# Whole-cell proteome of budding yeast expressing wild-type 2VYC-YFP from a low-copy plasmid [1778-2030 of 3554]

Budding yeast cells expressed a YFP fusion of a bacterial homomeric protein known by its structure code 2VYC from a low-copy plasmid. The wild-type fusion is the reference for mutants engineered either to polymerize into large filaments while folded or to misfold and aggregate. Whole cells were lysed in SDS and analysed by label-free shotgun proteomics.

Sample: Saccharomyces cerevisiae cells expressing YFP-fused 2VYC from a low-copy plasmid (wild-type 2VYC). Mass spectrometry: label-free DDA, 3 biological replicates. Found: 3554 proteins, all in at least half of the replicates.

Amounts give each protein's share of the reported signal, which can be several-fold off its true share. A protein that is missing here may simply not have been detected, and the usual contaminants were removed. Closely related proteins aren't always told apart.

rank,symbol,description,share (ppm)
1778,CBP6,Cytochrome B pre-mRNA-processing protein 6,67
1779,MSW1,"Tryptophan--tRNA ligase, mitochondrial",67
1780,AGE2,ADP-ribosylation factor GTPase-activating protein effector protein 2,66
1781,PAL1,Protein PAL1,66
1782,AIM36,"Altered inheritance of mitochondria protein 36, mitochondrial",66
1783,MRPL20,Large ribosomal subunit protein mL58,66
1784,TAE1,Alpha N-terminal protein methyltransferase 1,66
1785,CKS1,Cyclin-dependent kinases regulatory subunit,66
1786,TFB3,RNA polymerase II transcription factor B subunit 3,66
1787,GRX4,Monothiol glutaredoxin-4,66
1788,MSP1,Outer mitochondrial transmembrane helix translocase,66
1789,MRPS28,Small ribosomal subunit protein uS15m,66
1790,AIM24,"Altered inheritance of mitochondria protein 24, mitochondrial",66
1791,ARO10,Transaminated amino acid decarboxylase,66
1792,ADD37,Alpha1-proteinase inhibitor-degradation deficient protein 37,66
1793,NOB1,20S-pre-rRNA D-site endonuclease NOB1,66
1794,ARP8,Actin-like protein ARP8,66
1795,BET3,Trafficking protein particle complex subunit BET3,66
1796,YMR31,"Alpha-ketoglutarate dehydrogenase subunit 4, mitochondrial",65
1797,YAP1,AP-1-like transcription factor YAP1,65
1798,TFG1,Transcription initiation factor IIF subunit alpha,65
1799,UTR1,NAD(+) kinase,65
1800,PTK2,Serine/threonine-protein kinase PTK2/STK2,65
1801,TDA3,Putative oxidoreductase TDA3,65
1802,BPL1,Biotin--protein ligase,65
1803,BNA4,Kynurenine 3-monooxygenase,65
1804,RNQ1,[PIN+] prion protein RNQ1,65
1805,ADI1,Acireductone dioxygenase,65
1806,YML082W,Putative cystathionine gamma-synthase YML082W,64
1807,PTC4,Protein phosphatase 2C homolog 4,64
1808,TAF9,SAGA complex/transcription factor TFIID complex subunit TAF9,64
1809,SGD1,Suppressor of glycerol defect protein 1,64
1810,RSA4,Ribosome assembly protein 4,64
1811,AMS1,Alpha-mannosidase,64
1812,NUP116,Nucleoporin NUP116/NSP116,64
1813,SAP155,SIT4-associating protein SAP155,64
1814,RCM1,25S rRNA (cytosine(2278)-C(5))-methyltransferase,64
1815,NUS1,Dehydrodolichyl diphosphate synthase complex subunit NUS1,64
1816,SWA2,Auxilin-like clathrin uncoating factor SWA2,64
1817,LOS1,Exportin-T,64
1818,WHI2,Growth regulation protein,64
1819,SCY1,Protein kinase-like protein SCY1,63
1820,SEC5,Exocyst complex component SEC5,63
1821,GPM2,Phosphoglycerate mutase 2,63
1822,FSH2,Family of serine hydrolases 2,63
1823,TMA16,Translation machinery-associated protein 16,63
1824,YHR127W,Uncharacterized protein YHR127W,63
1825,OCH1,"Initiation-specific alpha-1,6-mannosyltransferase",63
1826,PET123,Small ribosomal subunit protein mS26,63
1827,DOT6,Transcriptional regulatory protein DOT6,63
1828,HRR25,Casein kinase I homolog HRR25,63
1829,FPR4,FK506-binding protein 4,63
1830,PBA1,Proteasome chaperone 1,63
1831,HIF1,HAT1-interacting factor 1,63
1832,URE2,Transcriptional regulator URE2,63
1833,RAD3,General transcription and DNA repair factor IIH helicase subunit XPD/RAD3,63
1834,OLE1,Acyl-CoA desaturase 1,63
1835,ELF1,Transcription elongation factor 1,63
1836,MNN1,"Alpha-1,3-mannosyltransferase MNN1",63
1837,RRP7,Ribosomal RNA-processing protein 7,62
1838,PHA2,Probable prephenate dehydratase,62
1839,MRPS35,Small ribosomal subunit protein mS45,62
1840,BOI2,BEM1-interacting protein 2,62
1841,PPH21,Serine/threonine-protein phosphatase PP2A-1 catalytic subunit,62
1842,UTP11,U3 small nucleolar RNA-associated protein 11,62
1843,FSH3,Family of serine hydrolases 3,62
1844,PRC1,Carboxypeptidase Y,62
1845,BUD20,Bud site selection protein 20,62
1846,VMA22,Vacuolar ATPase assembly protein VMA22,62
1847,VHS2,Protein VHS2,62
1848,HXT2,High-affinity glucose transporter HXT2,62
1849,YOR1,Oligomycin resistance ATP-dependent permease YOR1,62
1850,VHS3,Phosphopantothenoylcysteine decarboxylase subunit VHS3,62
1851,LSM2,LSM complex subunit LSM2,62
1852,ABD1,mRNA cap guanine-N(7) methyltransferase,62
1853,SUA5,Threonylcarbamoyl-AMP synthase,62
1854,YCK2,Casein kinase I homolog 2,62
1855,IST2,Increased sodium tolerance protein 2,61
1856,KIN1,Serine/threonine protein kinase KIN1,61
1857,VPS60,Vacuolar protein-sorting-associated protein 60,61
1858,RPL14B,Large ribosomal subunit protein eL14B,61
1859,YPT10,GTP-binding protein YPT10,61
1860,VPS17,Vacuolar protein sorting-associated protein 17,61
1861,YKL091C,CRAL-TRIO domain-containing protein YKL091C,61
1862,FAR8,Factor arrest protein 8,61
1863,OPI1,Transcriptional repressor OPI1,61
1864,ARC40,Actin-related protein 2/3 complex subunit 1,61
1865,RPP1B,Large ribosomal subunit protein P1B,61
1866,MNN10,"Probable alpha-1,6-mannosyltransferase MNN10",61
1867,RNT1,Ribonuclease 3,61
1868,FCP1,RNA polymerase II subunit A C-terminal domain phosphatase,61
1869,UTR2,Congo red hypersensitive protein 2,61
1870,FYV8,Protein FYV8,61
1871,COX13,"Cytochrome c oxidase subunit 13, mitochondrial",61
1872,HEM4,Uroporphyrinogen-III synthase,61
1873,IST1,Vacuolar protein sorting-associated protein IST1,61
1874,TIM11,"ATP synthase subunit e, mitochondrial",61
1875,DAD3,DASH complex subunit DAD3,60
1876,ECT1,Ethanolamine-phosphate cytidylyltransferase,60
1877,SDH2,"Succinate dehydrogenase [ubiquinone] iron-sulfur subunit, mitochondrial",60
1878,NNR1,NAD(P)H-hydrate epimerase,60
1879,TRM10,tRNA (guanine(9)-N1)-methyltransferase,60
1880,HPA3,D-amino-acid N-acetyltransferase HPA3,60
1881,FMN1,Riboflavin kinase,60
1882,MSC3,Meiotic sister-chromatid recombination protein 3,60
1883,NCA2,Nuclear control of ATPase protein 2,60
1884,SBA1,Co-chaperone protein SBA1,60
1885,RFC5,Replication factor C subunit 5,60
1886,AKR1,Palmitoyltransferase AKR1,60
1887,SEC22,Protein transport protein SEC22,60
1888,RSM24,Small ribosomal subunit protein mS35,60
1889,MRPS8,Small ribosomal subunit protein uS8m,60
1890,YBR242W,5'-deoxynucleotidase YBR242W,60
1891,RAD50,DNA repair protein RAD50,60
1892,NUT2,Mediator of RNA polymerase II transcription subunit 10,60
1893,HEM14,Protoporphyrinogen oxidase,59
1894,YDL144C,Uncharacterized protein YDL144C,59
1895,RAM2,Protein farnesyltransferase/geranylgeranyltransferase type-1 subunit alpha,59
1896,GNT1,Glucose N-acetyltransferase 1,59
1897,YDR061W,Uncharacterized ABC transporter ATP-binding protein YDR061W,59
1898,NOC3,Nucleolar complex-associated protein 3,59
1899,BEM4,GTPase-GDP dissociation stimulator BEM4,59
1900,BIO2,"Biotin synthase, mitochondrial",59
1901,EAP1,Protein EAP1,59
1902,TOR2,Serine/threonine-protein kinase TOR2,59
1903,HRD3,ERAD-associated E3 ubiquitin-protein ligase component HRD3,59
1904,MRP4,Small ribosomal subunit protein uS2m,59
1905,ARH1,"Probable NADPH:adrenodoxin oxidoreductase, mitochondrial",59
1906,CWP1,Cell wall protein CWP1,59
1907,HEL2,E3 ubiquitin-protein ligase HEL2,59
1908,ATG42,Vacuolar serine-type carboxypeptidase ATG42,59
1909,NOP53,Ribosome biogenesis protein NOP53,59
1910,RSM28,Small ribosomal subunit protein mS46,59
1911,PIK1,Phosphatidylinositol 4-kinase PIK1,59
1912,ERG7,Lanosterol synthase ERG7,59
1913,VRP1,Verprolin,59
1914,PRP2,Pre-mRNA-splicing factor ATP-dependent RNA helicase-like protein PRP2,59
1915,ZTA1,Probable quinone oxidoreductase,59
1916,GND2,"6-phosphogluconate dehydrogenase, decarboxylating 2",59
1917,PAN2,PAN2-PAN3 deadenylation complex catalytic subunit PAN2,59
1918,FAL1,ATP-dependent RNA helicase FAL1,59
1919,TOM7,Mitochondrial import receptor subunit TOM7,59
1920,UBC7,Ubiquitin-conjugating enzyme E2 7,58
1921,YCK1,Casein kinase I homolog 1,58
1922,MAK16,Protein MAK16,58
1923,LOA1,Lysophosphatidic acid:oleoyl-CoA acyltransferase 1,58
1924,NMA1,Nicotinamide/nicotinic acid mononucleotide adenylyltransferase 1,58
1925,NPY1,NAD-capped RNA hydrolase NPY1,58
1926,UBP14,Ubiquitin carboxyl-terminal hydrolase 14,58
1927,SMD1,Small nuclear ribonucleoprotein Sm D1,58
1928,RIM1,"Single-stranded DNA-binding protein RIM1, mitochondrial",58
1929,RDL2,"Thiosulfate sulfurtransferase RDL2, mitochondrial",58
1930,RRP14,Ribosomal RNA-processing protein 14,58
1931,NVJ2,Nucleus-vacuole junction protein 2,58
1932,PPN1,Endopolyphosphatase,58
1933,MRPL35,Large ribosomal subunit protein mL38,58
1934,SKG3,Protein SKG3,58
1935,SWI6,Regulatory protein SWI6,58
1936,NAS2,Probable 26S proteasome regulatory subunit p27,58
1937,RHO5,GTP-binding protein RHO5,58
1938,RDH54,DNA repair and recombination protein RDH54,58
1939,RMD9,"RNA-binding protein RMD9, mitochondrial",58
1940,RXT2,Transcriptional regulatory protein RXT2,57
1941,THI80,Thiamine pyrophosphokinase,57
1942,GET2,Golgi to ER traffic protein 2,57
1943,PRS2,Ribose-phosphate pyrophosphokinase 2,57
1944,NUP49,Nucleoporin NUP49/NSP49,57
1945,PEP5,E3 ubiquitin-protein ligase PEP5,57
1946,YOS9,Protein OS-9 homolog,57
1947,SMY1,Kinesin-related protein SMY1,57
1948,MIC19,MICOS complex subunit MIC19,57
1949,YLR118C,Acyl-protein thioesterase 1,57
1950,MRPL11,Large ribosomal subunit protein uL10m,57
1951,PPA2,"Inorganic pyrophosphatase, mitochondrial",57
1952,CTS1,Endochitinase,57
1953,NUP120,Nucleoporin NUP120,57
1954,IGO2,mRNA stability protein IGO2,57
1955,MRPL28,Large ribosomal subunit protein mL40,57
1956,SWD2,COMPASS component SWD2,57
1957,DAP2,Dipeptidyl aminopeptidase B,57
1958,RRF1,"Ribosome-recycling factor, mitochondrial",56
1959,UME1,Transcriptional regulatory protein UME1,56
1960,STE4,Guanine nucleotide-binding protein subunit beta,56
1961,RCY1,Recyclin-1,56
1962,PRI2,DNA primase large subunit,56
1963,PAH1,Phosphatidic acid phosphohydrolase 1,56
1964,HPR1,THO complex subunit HPR1,56
1965,MAK3,N-alpha-acetyltransferase 30,56
1966,MUM2,Protein MUM2,56
1967,MOB1,DBF2 kinase activator protein MOB1,56
1968,CDC36,General negative regulator of transcription subunit 2,56
1969,SIT4,Serine/threonine-protein phosphatase PP1-1,56
1970,RSN1,Uncharacterized protein RSN1,56
1971,FAP7,Adenylate kinase isoenzyme 6 homolog FAP7,56
1972,TFA1,Transcription initiation factor IIE subunit alpha,55
1973,PRP22,Pre-mRNA-splicing factor ATP-dependent RNA helicase PRP22,55
1974,LAG2,Cullin-associated NEDD8-dissociated protein 1 homolog,55
1975,SDT1,Suppressor of disruption of TFIIS,55
1976,MRP13,Small ribosomal subunit protein mS27,55
1977,RSM19,Small ribosomal subunit protein uS19m,55
1978,SKT5,Chitin synthase regulator SKT5,55
1979,YBL028C,UPF0642 protein YBL028C,55
1980,BEM3,GTPase-activating protein BEM3,55
1981,MRPL8,Large ribosomal subunit protein bL17m,55
1982,GAA1,GPI transamidase component GAA1,55
1983,PSD1,"Phosphatidylserine decarboxylase proenzyme 1, mitochondrial",55
1984,MTF2,Mitochondrial translation factor 2,55
1985,FAT1,Very long-chain fatty acid transport protein,54
1986,YGR266W,Uncharacterized protein YGR266W,54
1987,VOA1,V0 assembly protein 1,54
1988,ELP4,Elongator complex protein 4,54
1989,FAA3,Long-chain-fatty-acid--CoA ligase 3,54
1990,NTE1,Lysophospholipase NTE1,54
1991,SNF2,Transcription regulatory protein SNF2,54
1992,MRPS9,Small ribosomal subunit protein uS9m,54
1993,DUS1,tRNA-dihydrouridine(16/17) synthase [NAD(P)(+)],54
1994,AFG3,Mitochondrial inner membrane m-AAA protease component YTA10,54
1995,BCK1,Serine/threonine-protein kinase BCK1/SLK1/SSP31,54
1996,TIM10,Mitochondrial import inner membrane translocase subunit TIM10,54
1997,RNH70,RNA exonuclease 1,54
1998,TRZ1,Ribonuclease Z,54
1999,UTP30,Ribosome biogenesis protein UTP30,54
2000,BDF1,Bromodomain-containing factor 1,54
2001,SNX4,Sorting nexin-4,54
2002,STB3,Protein STB3,54
2003,PTI1,Protein PTI1,53
2004,RPB10,"DNA-directed RNA polymerases I, II, and III subunit RPABC5",53
2005,DPH6,Diphthine--ammonia ligase,53
2006,SSO1,Protein SSO1,53
2007,DIG1,Down-regulator of invasive growth 1,53
2008,ERV29,ER-derived vesicles protein ERV29,53
2009,FMP10,Uncharacterized mitochondrial membrane protein FMP10,53
2010,SPC110,Spindle pole body component 110,53
2011,YJR142W,Uncharacterized protein YJR142W,53
2012,REX2,"Oligoribonuclease, mitochondrial",53
2013,FAU1,5-formyltetrahydrofolate cyclo-ligase,53
2014,TMT1,Trans-aconitate 3-methyltransferase,53
2015,COG1,Conserved oligomeric Golgi complex subunit 1,52
2016,LEA1,U2 small nuclear ribonucleoprotein A',52
2017,SNX3,Sorting nexin-3,52
2018,GCG1,Glutathione-specific gamma-glutamylcyclotransferase,52
2019,GPN2,GPN-loop GTPase 2,52
2020,CDC31,Cell division control protein 31,52
2021,NCS2,Cytoplasmic tRNA 2-thiolation protein 2,52
2022,YBR137W,UPF0303 protein YBR137W,52
2023,FMC1,"ATP synthase assembly factor FMC1, mitochondrial",52
2024,ATP12,"Protein ATP12, mitochondrial",52
2025,BOI1,BEM1-interacting protein 1,52
2026,IGO1,mRNA stability protein IGO1,52
2027,ORC5,Origin recognition complex subunit 5,52
2028,TSA2,Peroxiredoxin TSA2,52
2029,ECM14,Inactive metallocarboxypeptidase ECM14,52
2030,DIP2,U3 small nucleolar RNA-associated protein 12,52